Proteome of untreated human umbilical vein endothelial cells (HUVECs) in static culture (1 to 288 of 2889)

Human umbilical vein endothelial cells (HUVECs) are primary endothelial cells widely used to model the lining of blood vessels. Here, pools of HUVECs grown in static culture received only the vehicle, serving as the untreated reference in a study of how flow-related mechanical signalling reshapes the endothelial proteome and ubiquitination. Whole-cell lysates were digested and measured by label-free mass spectrometry.

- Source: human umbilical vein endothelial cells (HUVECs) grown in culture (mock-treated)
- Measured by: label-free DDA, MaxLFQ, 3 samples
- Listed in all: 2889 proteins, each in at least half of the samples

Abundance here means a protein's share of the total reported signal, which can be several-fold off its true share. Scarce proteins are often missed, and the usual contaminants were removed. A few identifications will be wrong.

- Actin, cytoplasmic 1 (ACTB)  2.4%
- Vimentin (VIM)  1.8%
- Heat shock protein HSP 90-beta (HSP90AB1)  1.4%
- Tubulin beta-4B chain (TUBB4B)  1.4%
- Glyceraldehyde-3-phosphate dehydrogenase (GAPDH)  1.3%
- Tubulin alpha-1B chain (TUBA1B)  1.3%
- Elongation factor 1-alpha 1 (EEF1A1/EEF1A1P5)  1.3%
- Alpha-enolase (ENO1)  1.2%
- Endoplasmic reticulum chaperone BiP (HSPA5)  1.1%
- Histone H4 (H4C1)  1%
- Fatty acid synthase (FASN)  1%
- Alpha-actinin-4 (ACTN4)  0.98%
- Annexin A2 (ANXA2/ANXA2P2)  0.91%
- Elongation factor 2 (EEF2)  0.9%
- 60 kDa heat shock protein, mitochondrial (HSPD1)  0.78%
- Neuroblast differentiation-associated protein AHNAK (AHNAK)  0.76%
- Histone H2B type 1-M (H2BC14/H2BC15/H2BC9/…)  0.76%
- Heat shock cognate 71 kDa protein (HSPA8)  0.75%
- Annexin A1 (ANXA1)  0.69%
- Filamin-A (FLNA)  0.68%
- Fructose-bisphosphate aldolase A (ALDOA)  0.67%
- Endoplasmin (HSP90B1)  0.64%
- Peptidyl-prolyl cis-trans isomerase A (PPIA)  0.61%
- Histone H3.2 (H3C15)  0.61%
- Histone H2A type 1-C (H2AC6/H2AC25/H2AC4/…)  0.6%
- Pyruvate kinase PKM (PKM)  0.55%
- Annexin A5 (ANXA5)  0.55%
- L-lactate dehydrogenase A chain (LDHA)  0.54%
- Plectin (PLEC)  0.52%
- Myosin-9 (MYH9)  0.49%
- Triosephosphate isomerase (TPI1)  0.48%
- Clathrin heavy chain 1 (CLTC)  0.46%
- 14-3-3 protein epsilon (YWHAE)  0.46%
- Phosphoglycerate kinase 1 (PGK1)  0.45%
- Prelamin-A/C (LMNA)  0.44%
- L-lactate dehydrogenase B chain (LDHB)  0.43%
- Nucleophosmin (NPM1)  0.4%
- Heat shock protein HSP 90-alpha (HSP90AA1)  0.39%
- Heterogeneous nuclear ribonucleoproteins A2/B1 (HNRNPA2B1)  0.39%
- Transketolase (TKT)  0.38%
- Stress-70 protein, mitochondrial (HSPA9)  0.37%
- Nucleolin (NCL)  0.37%
- Moesin (MSN)  0.37%
- Ubiquitin carboxyl-terminal hydrolase isozyme L1 (UCHL1)  0.36%
- Cofilin-1 (CFL1)  0.36%
- Peroxiredoxin-1 (PRDX1)  0.35%
- 14-3-3 protein zeta/delta (YWHAZ)  0.34%
- Protein disulfide-isomerase (P4HB)  0.34%
- Tubulin beta chain (TUBB)  0.32%
- Calreticulin (CALR)  0.32%
- Eukaryotic initiation factor 4A-I (EIF4A1)  0.31%
- Importin subunit beta-1 (KPNB1)  0.29%
- Heterogeneous nuclear ribonucleoprotein A1 (HNRNPA1/HNRNPA1L3)  0.29%
- Glucose-6-phosphate isomerase (GPI)  0.28%
- Glutathione S-transferase P (GSTP1)  0.28%
- Heterogeneous nuclear ribonucleoprotein U (HNRNPU)  0.28%
- T-complex protein 1 subunit theta (CCT8)  0.27%
- Tropomyosin alpha-4 chain (TPM4)  0.27%
- Transgelin-2 (TAGLN2)  0.27%
- Nucleoside diphosphate kinase B (NME2/NME2P1)  0.27%
- Chloride intracellular channel protein 1 (CLIC1)  0.26%
- Heterogeneous nuclear ribonucleoprotein K (HNRNPK)  0.26%
- Heterogeneous nuclear ribonucleoprotein M (HNRNPM)  0.25%
- Calumenin (CALU)  0.25%
- Cytoplasmic dynein 1 heavy chain 1 (DYNC1H1)  0.25%
- Malate dehydrogenase, mitochondrial (MDH2)  0.25%
- Neutral alpha-glucosidase AB (GANAB)  0.25%
- Profilin-1 (PFN1)  0.25%
- Heat shock protein beta-1 (HSPB1)  0.24%
- Leucine-rich PPR motif-containing protein, mitochondrial (LRPPRC)  0.23%
- Peroxiredoxin-6 (PRDX6)  0.23%
- Alpha-actinin-1 (ACTN1)  0.23%
- Filamin-B (FLNB)  0.23%
- Serpin H1 (SERPINH1)  0.23%
- 10 kDa heat shock protein, mitochondrial (HSPE1)  0.23%
- T-complex protein 1 subunit gamma (CCT3)  0.22%
- T-complex protein 1 subunit beta (CCT2)  0.22%
- Alanine--tRNA ligase, cytoplasmic (AARS1)  0.22%
- Small ribosomal subunit protein RACK1 (RACK1)  0.22%
- Calmodulin-3 (CALM3/CALM2/CALM1)  0.22%
- Thioredoxin (TXN)  0.21%
- T-complex protein 1 subunit epsilon (CCT5)  0.2%
- Protein disulfide-isomerase A3 (PDIA3)  0.2%
- Non-selective voltage-gated ion channel VDAC1 (VDAC1)  0.2%
- Spectrin alpha chain, non-erythrocytic 1 (SPTAN1)  0.2%
- Stress-induced-phosphoprotein 1 (STIP1)  0.2%
- GTP-binding nuclear protein Ran (RAN)  0.2%
- Galectin-1 (LGALS1)  0.19%
- Ubiquitin-like modifier-activating enzyme 1 (UBA1)  0.19%
- Polyadenylate-binding protein 1 (PABPC1)  0.18%
- Small ribosomal subunit protein uS2 (RPSA)  0.18%
- T-complex protein 1 subunit zeta (CCT6A)  0.18%
- ADP/ATP translocase 3 (SLC25A6)  0.18%
- Filamin-C (FLNC)  0.18%
- T-complex protein 1 subunit alpha (TCP1)  0.18%
- Phosphoglycerate mutase 1 (PGAM1)  0.18%
- Heterogeneous nuclear ribonucleoproteins C1/C2 (HNRNPC)  0.18%
- Elongation factor 1-gamma (EEF1G)  0.18%
- ATP synthase F(1) complex subunit beta, mitochondrial (ATP5F1B)  0.17%
- DNA-dependent protein kinase catalytic subunit (PRKDC)  0.17%
- Heterogeneous nuclear ribonucleoprotein Q (SYNCRIP)  0.17%
- Small ribosomal subunit protein uS3 (RPS3)  0.17%
- Proliferation-associated protein 2G4 (PA2G4)  0.17%
- Heat shock 70 kDa protein 4 (HSPA4)  0.17%
- T-complex protein 1 subunit eta (CCT7)  0.17%
- Transcription intermediary factor 1-beta (TRIM28)  0.17%
- Large ribosomal subunit protein P2 (RPLP2)  0.16%
- Large ribosomal subunit protein uL4 (RPL4)  0.16%
- Peptidyl-prolyl cis-trans isomerase FKBP4 (FKBP4)  0.16%
- Bifunctional glutamate/proline--tRNA ligase (EPRS1)  0.16%
- Protein S100-A11 (S100A11)  0.16%
- Large ribosomal subunit protein uL10 (RPLP0/RPLP0P6)  0.16%
- Ras GTPase-activating-like protein IQGAP1 (IQGAP1)  0.16%
- Elongation factor Tu, mitochondrial (TUFM)  0.16%
- X-ray repair cross-complementing protein 5 (XRCC5)  0.16%
- Small ribosomal subunit protein eS1 (RPS3A)  0.16%
- Spectrin beta chain, non-erythrocytic 1 (SPTBN1)  0.16%
- Histone H1.3 (H1-3/H1-4)  0.16%
- Annexin A6 (ANXA6)  0.16%
- Cytoskeleton-associated protein 4 (CKAP4)  0.16%
- T-complex protein 1 subunit delta (CCT4)  0.16%
- Transitional endoplasmic reticulum ATPase (VCP)  0.15%
- Talin-1 (TLN1)  0.15%
- X-ray repair cross-complementing protein 6 (XRCC6)  0.15%
- Polypyrimidine tract-binding protein 1 (PTBP1)  0.15%
- Thymosin beta-4 (TMSB4X)  0.15%
- Prohibitin 1 (PHB1)  0.15%
- Heat shock 70 kDa protein 1B (HSPA1B/HSPA1A)  0.15%
- Small ribosomal subunit protein uS13 (RPS18)  0.15%
- 14-3-3 protein theta (YWHAQ)  0.15%
- Small ribosomal subunit protein eS4, X isoform (RPS4X)  0.15%
- Transaldolase (TALDO1)  0.15%
- ATP synthase F(1) complex subunit alpha, mitochondrial (ATP5F1A)  0.15%
- Adenylyl cyclase-associated protein 1 (CAP1)  0.15%
- Protein disulfide-isomerase A4 (PDIA4)  0.15%
- Lamin-B1 (LMNB1)  0.14%
- Myoferlin (MYOF)  0.14%
- Prosaposin (PSAP)  0.14%
- Spliceosome RNA helicase DDX39B (DDX39B)  0.14%
- Prohibitin-2 (PHB2)  0.14%
- D-3-phosphoglycerate dehydrogenase (PHGDH)  0.14%
- Small ribosomal subunit protein eS7 (RPS7)  0.14%
- Heterogeneous nuclear ribonucleoprotein A3 (HNRNPA3)  0.14%
- Microtubule-associated protein 4 (MAP4)  0.14%
- Eukaryotic translation initiation factor 4 gamma 1 (EIF4G1)  0.14%
- Actin, alpha skeletal muscle (ACTA1/ACTC1/ACTG2/…)  0.14%
- Heterogeneous nuclear ribonucleoprotein D0 (HNRNPD)  0.14%
- ATP-dependent RNA helicase A (DHX9)  0.14%
- Rab GDP dissociation inhibitor beta (GDI2)  0.14%
- Large ribosomal subunit protein uL3 (RPL3)  0.14%
- Interleukin enhancer-binding factor 3 (ILF3)  0.14%
- Glutathione S-transferase omega-1 (GSTO1)  0.14%
- Large ribosomal subunit protein uL30 (RPL7)  0.13%
- Protein S100-A6 (S100A6)  0.13%
- Adenosylhomocysteinase (AHCY)  0.13%
- Small ribosomal subunit protein uS5 (RPS2)  0.13%
- Staphylococcal nuclease domain-containing protein 1 (SND1)  0.13%
- Serine hydroxymethyltransferase, mitochondrial (SHMT2)  0.13%
- Ubiquitin-ribosomal protein eS31 fusion protein (RPS27A/UBA52/UBB/…)  0.13%
- Protein disulfide-isomerase A6 (PDIA6)  0.13%
- Eukaryotic translation initiation factor 5A-1 (EIF5A/EIF5AL1)  0.13%
- 14-3-3 protein beta/alpha (YWHAB)  0.13%
- Heterogeneous nuclear ribonucleoprotein L (HNRNPL)  0.13%
- WD repeat-containing protein 1 (WDR1)  0.13%
- Cathepsin D (CTSD)  0.13%
- Vinculin (VCL)  0.13%
- Eukaryotic translation initiation factor 3 subunit A (EIF3A)  0.13%
- Non-selective voltage-gated ion channel VDAC2 (VDAC2)  0.12%
- Cullin-associated NEDD8-dissociated protein 1 (CAND1)  0.12%
- Ezrin (EZR)  0.12%
- Calnexin (CANX)  0.12%
- Parkinson disease protein 7 (PARK7)  0.12%
- Protein SET (SET/SETSIP)  0.12%
- Glycine--tRNA ligase (GARS1)  0.12%
- Bifunctional phosphoribosylaminoimidazole carboxylase/phosphoribosylaminoimidazole succinocarboxamide synthetase (PAICS)  0.12%
- Large ribosomal subunit protein eL6 (RPL6)  0.12%
- Lactoylglutathione lyase (GLO1)  0.12%
- Bifunctional purine biosynthesis protein ATIC (ATIC)  0.12%
- Large ribosomal subunit protein eL8 (RPL7A)  0.12%
- Aldo-keto reductase family 1 member B1 (AKR1B1)  0.12%
- Elongation factor 1-delta (EEF1D)  0.11%
- Rho GDP-dissociation inhibitor 1 (ARHGDIA)  0.11%
- Probable ATP-dependent RNA helicase DDX5 (DDX5)  0.11%
- Large ribosomal subunit protein uL18 (RPL5)  0.11%
- Hypoxia up-regulated protein 1 (HYOU1)  0.11%
- Small ribosomal subunit protein uS4 (RPS9)  0.11%
- Non-POU domain-containing octamer-binding protein (NONO)  0.11%
- 6-phosphogluconate dehydrogenase, decarboxylating (PGD)  0.11%
- Large ribosomal subunit protein P1 (RPLP1)  0.11%
- Small ribosomal subunit protein eS8 (RPS8)  0.11%
- Nicotinamide phosphoribosyltransferase (NAMPT)  0.11%
- Glycogen phosphorylase, liver form (PYGL)  0.11%
- Leucine-rich repeat-containing protein 59 (LRRC59)  0.11%
- Chloride intracellular channel protein 4 (CLIC4)  0.11%
- Serine/threonine-protein phosphatase 2A 65 kDa regulatory subunit A alpha isoform (PPP2R1A)  0.11%
- Peptidyl-prolyl cis-trans isomerase B (PPIB)  0.1%
- Citrate synthase, mitochondrial (CS)  0.1%
- Elongation factor 1-beta (EEF1B2)  0.1%
- Dolichyl-diphosphooligosaccharide--protein glycosyltransferase subunit 1 (RPN1)  0.1%
- Heterogeneous nuclear ribonucleoprotein H (HNRNPH1)  0.1%
- Isoleucine--tRNA ligase, cytoplasmic (IARS1)  0.1%
- Thioredoxin reductase 1, cytoplasmic (TXNRD1)  0.1%
- Tyrosine--tRNA ligase, cytoplasmic (YARS1)  0.1%
- C-1-tetrahydrofolate synthase, cytoplasmic (MTHFD1)  0.1%
- Glucosidase 2 subunit beta (PRKCSH)  0.099%
- 14-3-3 protein gamma (YWHAG)  0.099%
- Poly(rC)-binding protein 1 (PCBP1)  0.098%
- Inosine-5'-monophosphate dehydrogenase 2 (IMPDH2)  0.097%
- High mobility group protein B1 (HMGB1/HMGB1P1)  0.097%
- Macrophage migration inhibitory factor (MIF)  0.096%
- Perilipin-3 (PLIN3)  0.095%
- Lupus La protein (SSB)  0.095%
- Exportin-2 (CSE1L)  0.095%
- Large ribosomal subunit protein uL1 (RPL10A)  0.094%
- 26S proteasome non-ATPase regulatory subunit 2 (PSMD2)  0.093%
- Small ribosomal subunit protein eS19 (RPS19)  0.093%
- Plastin-3 (PLS3)  0.092%
- ADP-ribosylation factor 4 (ARF4)  0.092%
- Thioredoxin domain-containing protein 5 (TXNDC5)  0.091%
- Glutamate dehydrogenase 1, mitochondrial (GLUD1/GLUD2)  0.091%
- Galectin-3 (LGALS3)  0.09%
- GMP synthase [glutamine-hydrolyzing] (GMPS)  0.09%
- Lon protease homolog, mitochondrial (LONP1)  0.09%
- Nestin (NES)  0.089%
- Poly [ADP-ribose] polymerase 1 (PARP1)  0.089%
- Peptidyl-prolyl cis-trans isomerase FKBP5 (FKBP5)  0.089%
- Splicing factor, proline- and glutamine-rich (SFPQ)  0.088%
- Reticulocalbin-1 (RCN1)  0.088%
- Acyl-CoA-binding protein (DBI)  0.088%
- ATP-citrate synthase (ACLY)  0.088%
- Nucleosome assembly protein 1-like 1 (NAP1L1)  0.088%
- Histone H2A.V (H2AZ2/H2AZ1)  0.086%
- Trifunctional enzyme subunit alpha, mitochondrial (HADHA)  0.086%
- Phosphoserine aminotransferase (PSAT1)  0.086%
- Aspartate aminotransferase, mitochondrial (GOT2)  0.086%
- Calcyclin-binding protein (CACYBP)  0.085%
- Large ribosomal subunit protein uL6 (RPL9)  0.085%
- Trifunctional purine biosynthetic protein adenosine-3 (GART)  0.084%
- Heat shock protein 105 kDa (HSPH1)  0.084%
- Small ribosomal subunit protein eS6 (RPS6)  0.084%
- Major vault protein (MVP)  0.083%
- 5'-nucleotidase (NT5E)  0.083%
- Puromycin-sensitive aminopeptidase (NPEPPS)  0.083%
- Heterogeneous nuclear ribonucleoprotein R (HNRNPR)  0.083%
- Exportin-1 (XPO1)  0.082%
- Far upstream element-binding protein 2 (KHSRP)  0.082%
- Protein S100-A10 (S100A10)  0.082%
- Histone H1.5 (H1-5)  0.082%
- Malate dehydrogenase, cytoplasmic (MDH1)  0.081%
- Ornithine aminotransferase, mitochondrial (OAT)  0.081%
- ATP-dependent RNA helicase DDX3X (DDX3X/DDX3Y)  0.081%
- Peroxiredoxin-5, mitochondrial (PRDX5)  0.081%
- Flavin reductase (NADPH) (BLVRB)  0.08%
- Matrin-3 (MATR3)  0.08%
- Inorganic pyrophosphatase (PPA1)  0.08%
- Cytochrome c (CYCS)  0.08%
- Calpain small subunit 1 (CAPNS1)  0.079%
- Fumarate hydratase, mitochondrial (FH)  0.078%
- Serine/threonine-protein phosphatase PP1-beta catalytic subunit (PPP1CB)  0.078%
- Small ribosomal subunit protein uS19 (RPS15)  0.078%
- Hexokinase-1 (HK1)  0.078%
- ATP-dependent RNA helicase DHX15 (DHX15)  0.077%
- Glucose-6-phosphate 1-dehydrogenase (G6PD)  0.077%
- Eukaryotic translation initiation factor 3 subunit B (EIF3B)  0.076%
- Sequestosome-1 (SQSTM1)  0.076%
- Phosphatidylethanolamine-binding protein 1 (PEBP1)  0.076%
- DNA damage-binding protein 1 (DDB1)  0.076%
- Solute carrier family 25 member 3 (SLC25A3)  0.076%
- Small ribosomal subunit protein uS11 (RPS14)  0.075%
- Nuclear migration protein nudC (NUDC)  0.075%
- Lamin-B2 (LMNB2)  0.075%
- RNA-binding protein FUS (FUS)  0.075%
- Myosin light polypeptide 6 (MYL6)  0.075%
- NAD(P)H dehydrogenase [quinone] 1 (NQO1)  0.074%
- Eukaryotic translation initiation factor 2 subunit 1 (EIF2S1)  0.074%
- DNA replication licensing factor MCM7 (MCM7)  0.074%
- Leucine--tRNA ligase, cytoplasmic (LARS1)  0.073%
- Coatomer subunit alpha (COPA)  0.072%
- Small ribosomal subunit protein uS15 (RPS13)  0.072%
- Peroxiredoxin-2 (PRDX2)  0.072%
- Small ribosomal subunit protein uS17 (RPS11)  0.072%
- Thioredoxin-dependent peroxide reductase, mitochondrial (PRDX3)  0.072%
- Vigilin (HDLBP)  0.071%
- Serine/arginine-rich splicing factor 3 (SRSF3)  0.071%
- Ras-related protein Rab-1B (RAB1B)  0.071%
- Small ribosomal subunit protein eS12 (RPS12)  0.071%
- Large ribosomal subunit protein eL15 (RPL15)  0.071%
- Calponin-3 (CNN3)  0.071%

Cytoskeletal proteins (actin, vimentin, tubulins, filamin A, plectin, non-muscle myosin 9), glycolytic enzymes and chaperones such as HSP90 and BiP dominate the most abundant proteins, as expected for cultured cells. Annexins A1, A2 and A5 and the giant scaffold AHNAK rank high, fitting the membrane-rich, migratory phenotype of endothelial cells in culture.